**PE 14:0_20:1**

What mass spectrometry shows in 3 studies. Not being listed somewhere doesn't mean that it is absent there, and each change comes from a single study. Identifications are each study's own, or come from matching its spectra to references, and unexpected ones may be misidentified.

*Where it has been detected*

- MCF-7 cells (Homo sapiens)	1 study
- A549 cells (Homo sapiens)	1 study

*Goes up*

- TLR7 ligand (48 h) vs untreated, in bone marrow-derived macrophages from male C57BL/6J mice: quantified only in TLR7 (n=4)
- TLR9 ligand (48 h) vs untreated, in bone marrow-derived macrophages from male C57BL/6J mice: quantified only in TLR9 (n=4)
- TLR2 ligand (48 h) vs untreated, in bone marrow-derived macrophages differentiated in culture from C57BL/6J mice: quantified only in TLR2 48 h (n=4)
- TLR7 ligand (48 h) vs untreated, in bone marrow-derived macrophages differentiated in culture from C57BL/6J mice: quantified only in TLR7 48 h (n=4)
- TLR9 ligand (48 h) vs untreated, in bone marrow-derived macrophages differentiated in culture from C57BL/6J mice: quantified only in TLR9 48 h (n=4)
- TLR2 ligand (48 h) vs untreated, in bone marrow-derived macrophages from C57BL/6J mice: quantified only in WT TLR2 (n=4)
- TLR7 ligand (48 h) vs untreated, in bone marrow-derived macrophages from C57BL/6J mice: quantified only in WT TLR7 (n=4)
- TLR9 ligand (48 h) vs untreated, in bone marrow-derived macrophages from C57BL/6J mice: quantified only in WT TLR9 (n=4)